Title: TG 22:5_38:2

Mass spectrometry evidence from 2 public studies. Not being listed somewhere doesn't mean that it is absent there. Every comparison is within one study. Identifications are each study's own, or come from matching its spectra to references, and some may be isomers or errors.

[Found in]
- liver (Mus musculus) — 1 study
- liver tumor (Mus musculus) — 1 study

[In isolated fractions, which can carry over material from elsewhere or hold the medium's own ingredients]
- SH-SY5Y cells, endolysosomes (Homo sapiens) — 1 study

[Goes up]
- liver of adult male C57BL/6N mice; high fat diet vs control diet, both PBS injected: 9.8x (n=4)